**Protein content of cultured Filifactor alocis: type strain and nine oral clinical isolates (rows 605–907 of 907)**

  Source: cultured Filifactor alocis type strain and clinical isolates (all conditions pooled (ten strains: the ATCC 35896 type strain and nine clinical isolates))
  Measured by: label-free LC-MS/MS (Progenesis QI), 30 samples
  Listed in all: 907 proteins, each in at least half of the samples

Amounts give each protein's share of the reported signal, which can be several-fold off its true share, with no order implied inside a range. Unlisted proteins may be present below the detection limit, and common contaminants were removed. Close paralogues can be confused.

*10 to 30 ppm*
aluminum resistance protein (ADW16121.1); hypothetical protein HMPREF0389_01518 (EFE27600.1); hypothetical protein HMPREF0389_01523 (EFE27605.1); hypothetical protein HMPREF0389_01555 (EFE27636.1); hypothetical protein HMPREF0389_01565 (EFE27646.1); hypothetical protein HMPREF0389_01572 (EFE27653.2); ribonucleoside-diphosphate reductase, beta subunit (EFE27703.1); polysaccharide deacetylase (EFE27712.1); Tex-like protein N-terminal domain protein (EFE27716.1); Amidinotransferase (EFE27722.2); EDD domain protein, DegV family (EFE27732.2); hypothetical protein HMPREF0389_01382 (EFE27751.2); macro domain protein (EFE27752.1); hypothetical protein HMPREF0389_01391 (EFE27760.1); SsrA-binding protein (EFE27775.1); universal bacterial protein YeaZ (EFE27812.1); hypothetical protein HMPREF0389_01476 (EFE27845.2); Holliday junction DNA helicase RuvB (EFE27854.2); Holliday junction DNA helicase RuvA (EFE27855.1); hypothetical protein HMPREF0389_01502 (EFE27870.1); HAD hydrolase, family IA, variant 1 (EFE27877.2); hypothetical protein HMPREF0389_01147 (EFE27895.1); CRISPR-associated protein, Csd1 family (EFE27917.1); CRISPR-associated protein Cas5, Dvulg subtype (EFE27918.2); copper amine oxidase domain protein (EFE27940.1); 16S rRNA methyltransferase GidB (EFE27954.1); tRNA uridine 5-carboxymethylaminomethyl modification enzyme GidA (EFE27955.1); exodeoxyribonuclease III (EFE27966.1).
hypothetical protein HMPREF0389_01261 (EFE28009.1); hydrolase, NUDIX family (EFE28010.1); ATP synthase, subunit F (EFE28046.1); tetratricopeptide repeat domain protein (EFE28065.1); hypothetical protein HMPREF0389_01322 (EFE28069.1); hypothetical protein HMPREF0389_01325 (EFE28072.1); TfoX N-terminal domain protein (EFE28073.1); hypoxanthine phosphoribosyltransferase (EFE28125.1); hypothetical protein HMPREF0389_00045 (EFE28132.1); FtsK/SpoIIIE family protein (EFE28137.2); hypothetical protein HMPREF0389_00074 (EFE28161.1); six-Cys-in-45 modification radical SAM protein (EFE28190.1); RIP metalloprotease RseP (EFE28198.1); DNA polymerase III, alpha subunit, Gram-positive type (EFE28200.1); putative histidinol-phosphate transaminase (EFE28203.1); pyrroline-5-carboxylate reductase (EFE28205.1); peptidase, U32 family (EFE28208.1); Mg chelatase-like protein (EFE28217.1); transcriptional regulator, Rrf2 family (EFE28219.1); biotin--[acetyl-CoA-carboxylase] ligase (EFE28229.1); DNA topoisomerase (EFE28275.1); hypothetical protein HMPREF0389_00219 (EFE28304.2); aminotransferase, class V (EFE28371.1); thiamine biosynthesis/tRNA modification protein ThiI (EFE28372.1); ribokinase (EFE28376.1); peptidase M16 inactive domain protein (EFE28383.1); undecaprenyldiphospho-muramoylpentapeptide beta-N-acetylglucosaminyltransferase (EFE28393.1); POTRA domain protein, FtsQ-type (EFE28394.2).
hypothetical protein HMPREF0389_00326 (EFE28411.1); ABC transporter, ATP-binding protein (EFE28429.1); stage II sporulation protein E (EFE28438.1); ribosomal protein L11 methyltransferase (EFE28445.1); hypothetical protein HMPREF0389_00370 (EFE28455.1); DEAD/DEAH box helicase (EFE28466.1); 6-phosphofructokinase (EFE28471.1); GTP-binding protein TypA (EFE28489.2); prepilin-type cleavage/methylation N-terminal domain protein (EFE28505.1); putative permease (EFE28531.1); phosphoribosyl transferase domain protein (EFE28532.2); HPr(Ser) kinase/phosphatase (EFE28538.1); glutamate 5-kinase (EFE28545.1); DNA ligase (NAD+) (EFE28565.1); phosphoribosylaminoimidazolecarboxamide formyltransferase/IMP cyclohydrolase (EFE28578.1); YceG family protein (EFE28589.2); nudix-type nucleoside diphosphatase, YffH/AdpP family (EFE28590.1); ribosomal RNA large subunit methyltransferase J (EFE28592.1); oligoendopeptidase F (EFE28610.1); transcriptional regulator, effector binding domain protein (EFE28620.1); RelA/SpoT domain protein (EFE28627.2); DNA repair protein RadC (EFE28641.1); LD-carboxypeptidase (EFE28656.2); Ppx/GppA phosphatase family protein (EFE28663.1); dTMP kinase (EFE28670.1); hypothetical protein HMPREF0389_00597 (EFE28680.2); SCP-like protein (EFE28690.2); tryptophan synthase, beta subunit (EFE28697.1).
hypothetical protein HMPREF0389_00617 (EFE28699.1); hypothetical protein HMPREF0389_00655 (EFE28736.1); hypothetical protein HMPREF0389_00711 (EFE28791.2); cytidylate kinase (EFE28835.1); aspartate kinase, monofunctional class (EFE28839.1); hypothetical protein HMPREF0389_00770 (EFE28848.1); oligopeptide transport system permease protein OppB (EFE28886.1); hypothetical protein HMPREF0389_00872 (EFE28950.2); ABC transporter, substrate-binding protein, family 3 (EFE28966.1); hypothetical protein HMPREF0389_00893 (EFE28971.2); cobalt ABC transporter, ATP-binding protein (EFE28978.1); hypothetical protein HMPREF0389_00908 (EFE28986.1); anaerobic ribonucleoside-triphosphate reductase activating protein (EFE28994.1); hypothetical protein HMPREF0389_00917 (EFE28995.2); hypothetical protein HMPREF0389_00924 (EFE29002.2); acyl carrier protein (EFE29017.1); hypothetical protein HMPREF0389_00972 (EFE29050.2); cell envelope-like function transcriptional attenuator common domain protein (EFE29065.1); peptide chain release factor 2 (EFE29068.1); hypothetical protein HMPREF0389_00994 (EFE29072.2); branched-chain amino acid ABC transporter, permease protein (EFE29089.1); hypothetical protein HMPREF0389_01033 (EFE29111.1); type I site-specific deoxyribonuclease, HsdR family (EFE29116.1); putative type I restriction-modification system, M subunit (EFE29119.1); putative membrane fusion protein (EFE29147.1); glycosyltransferase, WecB/TagA/CpsF family (EFE29151.1); oxidoreductase, short chain dehydrogenase/reductase family protein (EFE29187.1); dihydrofolate reductase (EFE29188.2).
hypothetical protein HMPREF0389_01122 (EFE29197.1); LytR family transcriptional regulator (WP_041250745.1); [FeFe] hydrogenase H-cluster radical SAM maturase HydE (WP_083799652.1); 16S rRNA (cytosine(967)-C(5))-methyltransferase RsmB (WP_083799657.1).

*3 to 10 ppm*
protein-(glutamine-N5) methyltransferase, release factor-specific (ADW16126.1); HAD hydrolase, family IA, variant 1 (ADW16158.1); CBS domain protein (EFE27603.1); ribonuclease III (EFE27623.1); chromosome segregation protein SMC (EFE27625.2); low molecular weight phosphotyrosine protein phosphatase (EFE27639.1); hypothetical protein HMPREF0389_01577 (EFE27658.1); DnaD domain protein (EFE27666.1); aspartate racemase (EFE27668.1); ABC transporter, ATP-binding protein (EFE27672.1); Amidinotransferase (EFE27723.1); peptidase, M20/M25/M40 family (EFE27725.1); ATP-dependent nuclease subunit A (EFE27731.1); hypothetical protein HMPREF0389_01409 (EFE27778.2); hypothetical protein HMPREF0389_01425 (EFE27794.1); hypothetical protein HMPREF0389_01426 (EFE27795.1); hypothetical protein HMPREF0389_01427 (EFE27796.2); hypothetical protein HMPREF0389_01432 (EFE27801.1); hypothetical protein HMPREF0389_01440 (EFE27809.1); sodium ion-translocating decarboxylase, beta subunit (EFE27837.1); hypothetical protein HMPREF0389_01160 (EFE27908.2); hypothetical protein HMPREF0389_01164 (EFE27912.1); ParB-like protein (EFE27953.1).
YycH protein (EFE27959.1); hypothetical protein HMPREF0389_01212 (EFE27960.2); PAS domain S-box protein (EFE27962.2); EDD domain protein, DegV family (EFE27992.2); tRNA modification GTPase TrmE (EFE27993.1); hypothetical protein HMPREF0389_01259 (EFE28007.2); hypothetical protein HMPREF0389_01263 (EFE28011.1); ABC transporter, ATP-binding protein (EFE28028.1); hypothetical protein HMPREF0389_01282 (EFE28029.1); hypothetical protein HMPREF0389_01286 (EFE28033.1); hypothetical protein HMPREF0389_01338 (EFE28085.1); HD domain protein (EFE28099.2); chaperonin HslO (EFE28127.1); putative RNA methyltransferase, TrmH family, group 2 (EFE28160.1); recombination factor protein RarA (EFE28213.1); DNA protecting protein DprA (EFE28216.1); TIM-barrel protein, nifR3 family (EFE28231.1); DNA adenine methylase (EFE28244.2); hypothetical protein HMPREF0389_00176 (EFE28261.1); CRISPR-associated protein, Csn1 family (EFE28295.1); addiction module antitoxin, RelB/DinJ family (EFE28328.2); tRNA (5-methylaminomethyl-2-thiouridylate)-methyltransferase (EFE28355.1); ribosome biogenesis GTP-binding protein YsxC (EFE28365.1).
ABC transporter, ATP-binding protein (EFE28378.1); DHHA1 domain protein (EFE28415.1); iojap-like protein (EFE28424.1); alanine racemase (EFE28432.1); tetrapyrrole methylase (EFE28442.1); RNA methyltransferase, RsmE family (EFE28446.1); DNA primase (EFE28457.1); hypothetical protein HMPREF0389_00382 (EFE28467.2); site-specific recombinase, phage integrase family (EFE28473.1); prepilin-type cleavage/methylation N-terminal domain protein (EFE28478.1); DNA gyrase/topoisomerase IV, A subunit (EFE28486.2); DNA gyrase, B subunit, C-terminal domain protein (EFE28487.1); NlpC/P60 family protein (EFE28488.1); excinuclease ABC, A subunit (EFE28491.1); prepilin-type cleavage/methylation N-terminal domain protein (EFE28503.1); hypothetical protein HMPREF0389_00431 (EFE28516.1); Sua5/YciO/YrdC/YwlC family protein (EFE28520.1); single-stranded-DNA-specific exonuclease RecJ (EFE28555.1); aspartate--ammonia ligase (EFE28561.1); transcriptional regulator, Fur family (EFE28572.1); amidophosphoribosyltransferase (EFE28581.2); phosphoribosylaminoimidazole carboxylase, catalytic subunit (EFE28582.1); exodeoxyribonuclease VII, large subunit (EFE28596.1).
dimethyladenosine transferase (EFE28598.2); hypothetical protein HMPREF0389_00521 (EFE28604.2); hypothetical protein HMPREF0389_00524 (EFE28607.1); hypothetical protein HMPREF0389_00531 (EFE28614.1); 4-(cytidine 5'-diphospho)-2-C-methyl-D-erythritol kinase (EFE28616.1); penicillin-binding protein, transpeptidase domain protein (EFE28638.2); rod shape-determining protein MreC (EFE28640.2); tRNA dimethylallyltransferase (EFE28652.2); transglycosylase SLT domain protein (EFE28687.2); hypothetical protein HMPREF0389_00614 (EFE28696.1); hypothetical protein HMPREF0389_00616 (EFE28698.2); SMI1 / KNR4 family protein (EFE28702.1); resolvase, N-terminal domain protein (EFE28706.1); hypothetical protein HMPREF0389_00675 (EFE28755.2); transcription antitermination factor NusB (EFE28787.1); TIGR03943 family protein (EFE28816.2); pseudouridylate synthase (EFE28837.1); DNA-binding helix-turn-helix protein (EFE28838.1); homoserine dehydrogenase (EFE28843.1); ABC transporter, ATP-binding protein (EFE28863.1); dihydroorotate dehydrogenase, electron transfer subunit (EFE28866.1); thermonuclease (EFE28939.1); pantetheine-phosphate adenylyltransferase (EFE28943.1).
O-acetylhomoserine aminocarboxypropyltransferase/cysteine synthase (EFE28949.1); ABC transporter, ATP-binding protein (EFE28973.1); 3-oxoacyl-[acyl-carrier-protein] reductase (EFE29008.1); putative [acyl-carrier-protein] S-malonyltransferase (EFE29009.2); exonuclease SbcCD, C subunit (EFE29061.1); hypothetical protein HMPREF0389_00992 (EFE29070.1); histidine kinase A domain protein (EFE29076.2); hypothetical protein HMPREF0389_01031 (EFE29109.1); DNA-binding helix-turn-helix protein (EFE29136.2); response regulator receiver domain protein (EFE29159.1); ATPase/histidine kinase/DNA gyrase B/HSP90 domain protein (EFE29160.1); cysteine desulfurase, SufS subfamily (EFE29182.1); 2-C-methyl-D-erythritol 2,4-cyclodiphosphate synthase (WP_041250781.1); hypothetical protein (WP_041250836.1); hypothetical protein (WP_049770209.1).

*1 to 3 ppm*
cadmium-exporting ATPase (ADW16120.1); hypothetical protein HMPREF0389_01679 (ADW16125.1); type I secretion target GGXGXDXXX repeat (2 copies) (ADW16141.1); 4-hydroxy-3-methylbut-2-enyl diphosphate reductase (ADW16176.1); hypothetical protein HMPREF0389_01656 (EFE27583.2); phospholipase D domain protein (EFE27612.1); ABC transporter, ATP-binding protein (EFE27673.1); VanW-like protein (EFE27676.1); ribonucleoside-diphosphate reductase, alpha subunit (EFE27702.2); NlpC/P60 family protein (EFE27713.1); putative ATP-dependent nuclease subunit B (EFE27730.1); tetratricopeptide repeat protein (EFE27790.1); hypothetical protein HMPREF0389_01431 (EFE27800.1); hypothetical protein HMPREF0389_01501 (EFE27869.1); hypothetical protein HMPREF0389_01153 (EFE27901.1); peptidase family T4 (EFE27946.1); hypothetical protein HMPREF0389_01227 (EFE27975.2); hypothetical protein HMPREF0389_01234 (EFE27982.1); iron permease FTR1 family (EFE28023.2); hypothetical protein HMPREF0389_01317 (EFE28064.1); hypothetical protein HMPREF0389_00021 (EFE28108.1); acetyltransferase, GNAT family (EFE28109.1); ribosomal protein S12 methylthiotransferase RimO (EFE28138.1); arginine 2-monooxygenase (EFE28188.2); MutS2 family protein (EFE28209.2).
hypothetical protein HMPREF0389_00160 (EFE28245.1); helicase C-terminal domain protein (EFE28278.1); hypothetical protein HMPREF0389_00217 (EFE28302.2); S-adenosyl-methyltransferase MraW (EFE28386.1); NlpC/P60 family protein (EFE28447.2); hypothetical protein HMPREF0389_00380 (EFE28465.1); DNA polymerase III, alpha subunit (EFE28470.1); excinuclease ABC, B subunit (EFE28492.1); hypothetical protein HMPREF0389_00427 (EFE28512.1); 23S rRNA m2A2503 methyltransferase (EFE28527.1); hypothetical protein HMPREF0389_00463 (EFE28547.1); serine-type D-Ala-D-Ala carboxypeptidase (EFE28569.2); hypothetical protein HMPREF0389_00612 (EFE28694.1); ATP-dependent DNA helicase RecG (EFE28945.1); hypothetical protein HMPREF0389_00875 (EFE28953.1); cobalt transport protein (EFE28977.1); GTP-binding protein HflX (EFE29021.1); hypothetical protein HMPREF0389_00945 (EFE29023.1); DNA-binding helix-turn-helix protein (EFE29055.1); hypothetical protein HMPREF0389_00978 (EFE29056.2); hypothetical protein HMPREF0389_00993 (EFE29071.2); response regulator receiver domain protein (EFE29169.1); hypothetical protein HMPREF0389_01093 (EFE29170.2); SufB/sufD domain protein (EFE29183.1); aromatic acid exporter family protein (WP_083799680.1).

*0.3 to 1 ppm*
N-acetylmuramoyl-L-alanine amidase (ADW16178.1); hypothetical protein HMPREF0389_01512 (EFE27594.2); adenosylmethionine-8-amino-7-oxononanoate transaminase (EFE27694.1); hydroxylamine reductase (EFE27695.1); helicase, RecD/TraA family (EFE27709.1); amino acid carrier protein (EFE27724.1); hypothetical protein HMPREF0389_01381 (EFE27750.2); IclR helix-turn-helix domain protein (EFE27979.1); efflux ABC transporter, permease protein (EFE28027.1); phosphoglucomutase/phosphomannomutase, alpha/beta/alpha domain II (EFE28087.2); hypothetical protein HMPREF0389_00192 (EFE28277.2); repeat protein (EFE28346.2); transcription-repair coupling factor (EFE28359.1); hypothetical protein HMPREF0389_00610 (EFE28693.1); dihydroorotate dehydrogenase 1B (EFE28865.2); response regulator receiver domain protein (EFE28880.1); redoxin family protein (EFE28999.2); beta-ketoacyl-acyl-carrier-protein synthase II (EFE29007.1); response regulator receiver domain protein (EFE29077.1); hypothetical protein HMPREF0389_01036 (EFE29114.1); hypothetical protein (WP_041250747.1); hypothetical protein (WP_041250832.1); glutathione peroxidase (WP_041250877.1).

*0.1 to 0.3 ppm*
DEAD/DEAH box helicase (EFE27785.1); hypothetical protein HMPREF0389_01154 (EFE27902.2); hypothetical protein HMPREF0389_00419 (EFE28504.1); hypothetical protein HMPREF0389_00517 (EFE28600.2); hypothetical protein HMPREF0389_00623 (EFE28704.2); prepilin-type cleavage/methylation domain-containing protein (WP_041250737.1).

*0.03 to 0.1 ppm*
type I restriction modification DNA specificity domain protein (EFE29118.2).